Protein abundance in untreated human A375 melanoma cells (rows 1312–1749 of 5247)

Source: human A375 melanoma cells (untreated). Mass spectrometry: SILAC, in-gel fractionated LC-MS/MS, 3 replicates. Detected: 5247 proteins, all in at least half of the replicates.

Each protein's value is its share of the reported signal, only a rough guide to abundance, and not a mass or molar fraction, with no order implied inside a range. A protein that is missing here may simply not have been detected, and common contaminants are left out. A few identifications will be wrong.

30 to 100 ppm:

AARS2
ABCB10
ABCC4
ACAA1
ACAD9
ACIN1
ACOT13
ACOT9
ACP1
ACSL4
ADK
ADRM1
AGK
AK1
AKR1A1
AKR1C2
ALDH1B1
ALDH3A2
ALG5
AMPD2
ANXA7
AP2A2
AP2S1
AP3M1
APOD
ARF6
ARFGAP1
ARL2
ARL3
ARL6IP5
ARL8B
ATG3
ATP5F1EP2/ATP5F1E
ATP6V1H
BAG3
BCS1L
BTAF1
CBS
CCAR1
CCDC51
CD109
CD276
CD9
CDH2
CDK11B
CENPE
CERS2
CHERP
CHMP2A
CHMP4B
CHTOP
CISD2
CLASP2
CLIP1
CLNS1A
CLPB
CLPP
CLPTM1
CLPX
CLTB
COASY
COPG2
COPS2
COPS4
COPS6
CORO1C
CORO7
COX5B
COX7A2
CPD
CPPED1
CPT2
CRIP2
CRK
CRYBG1
CSK
CSNK1A1/CSNK1A1L
CSRP1
CSTF3
CTBP1
CTBP2
CTNNB1
CTNNBL1
CTR9
CTSA
CTSC
CUL4A
CUTA
CYB5R1
CYB5R2
CZIB
DAP3
DAZAP1
DCUN1D5
DDX20
DDX23
DENR
DHCR7
DHPS
DIMT1
DNAAF5
DNAJC10
DNAJC13
DNAJC2
DNAJC9
DNPEP
DTD1
DUSP23
DYNLL1
DYNLRB1
EDC4
ELAC2
ELP1
ERAP1
ERLIN1
ETHE1
EXOSC4
FAF1
FAH
FAHD2A/FAHD2B
FAM210A
FAM3C
FAM98B
FAR1
FBL
FIS1
FKBP11
FKBP8
FKBP9
FN1
GAGE12J
GALK1
GATAD2A
GATD3
GEMIN4
GFPT2
GFUS
GGH
GIPC1
GMDS
GMFB
GMPPA
GMPPB
GNA11
GNA13
GNAI2
GNB2/GNB4
GNL1
GNS
GOLGA3
GOLGA4
GORASP2
GPNMB
GPS1
GRHPR
GRSF1
GTF2F1
GTPBP4
HADH
HCFC1
HDHD5
HEATR1
HEXA
HGS
HIBCH
HINT2
HLA-B
HMGA1
HMGB3
HNRNPDL
HPDL
HSPBP1
HTT
IRGQ
ITGA1
ITGA5
IVD
JPT1
KPNA1
LACTB2
LAMB1
LBR
LGALS3BP
LIG3
LIN7C/LIN7A
LRPAP1
LRRC40
LRRFIP1
LSM2
LSM3
LSM4
LSM6
LSM8
LYAR
LYPLA2
LYPLAL1
M6PR
MAN2B1
MAP1LC3B/MAP1LC3B2
MAP1S
MAP4K4
MCCC2
MCMBP
METTL13
MIPEP
MOB1A
MRPL11
MRPL13
MRPL19
MRPL23
MRPL37
MRPL39
MRPL4
MRPL43
MRPL44
MRPL46
MRPS16
MRPS2
MRPS23
MRPS26
MRPS34
MRPS35
MRPS5
MRPS7
MRPS9
MRTO4
MTHFD1L
MTHFD2
MTX1
MYO1E
MYO5A
MYO5C
NAA25
NAGK
NAPG
NAT10
NCAPG
NCSTN
NDUFA10
NDUFA4
NDUFA5
NDUFA6
NDUFA9
NDUFB10
NDUFB4
NDUFV1
NDUFV2
NEDD4
NEDD8
NENF
NF1
NFKB2
NHLRC2
NIBAN1
NLN
NOP2
NPC1
NPC2
NPM3
NRAS
NUDCD2
OCIAD1
OGA
OGFR
OGT
OPA1
OXCT1
PABPN1
PAF1
PAIP1
PALS2
PAPSS2
PBDC1
PCNP
PDCD10
PDCL3
PDE12
PDE1C
PDIA5
PDS5A
PDS5B
PES1
PFKFB3
PFKL
PGP
PI4K2A
PICALM
PIGT
PLAA
PLAT
PMPCB
PNN
PNPLA6
POLR1C
POLR2B
POLR2H
PPA2
PPAT
PPIF
PPIH
PPIL1
PPM1F
PPP1CB
PPP1CC
PPP1R14B
PPP2R5D
PRMT3
PRPF40A
PRRC2C
PSMD9
PSME4
PSMG1
PSMG2
PTGFRN
PTPA
PTPN23
PTRHD1
PUS1
PXN
QKI
RAB21
RABGGTA
RAD23A
RAP1GDS1
RB1
RBIS
RBM28
RDH11
RER1
RFC4
RHEB
ROCK1
ROCK2
RPRD1B
RPS6KA1
RRM1
RSU1
RTN3
S100A10
S100B
SACS
SAFB
SAR1B
SART1
SCARB1
SCO1
SCRIB
SCYL1
SDHB
SEC13
SEC23A
SEC23IP
SEC24A
SEPTIN8
SF3A2
SF3B6
SH3PXD2B
SIN3A
SKIC2
SKIC3
SLC16A1
SLC25A12
SLC25A22
SLC25A32
SLC35A4
SMARCC1
SMARCD1
SMCHD1
SNRNP40
SNRPB2
SNRPG/SNRPGP15
SNX27
SOD2
SPATS2L
SPCS3
SPR
SRGAP2
SRP9
SRRM1
SRSF11
SRSF5
STAT3
STK24
STOM
SUCLG1
SUMO1
SUPT5H
SVIL
SWAP70
SYAP1
SYNJ2BP
TBCD
THBS1
THOC2
THYN1
TIGAR
TJP1
TKFC
TM9SF3
TMED2
TMED4
TMED7/TICAM2
TMEM14C
TMEM205
TMEM214
TMX3
TNPO3
TRAPPC3
TRIP13
TRMT1
TRMT112
TSG101
TSPO
TUBG1/TUBG2
TUBGCP2
UBA3
UBA6
UBE3C
UBLCP1
UBQLN1
UBR5
UCHL3
UFC1
UFD1
UFL1
UFM1
UQCR10
UQCRH
USP10
USP24
VAPB
VPS4B
WDR64
WDR77
WDR82
ZC3H15
ZNF207
ZPR1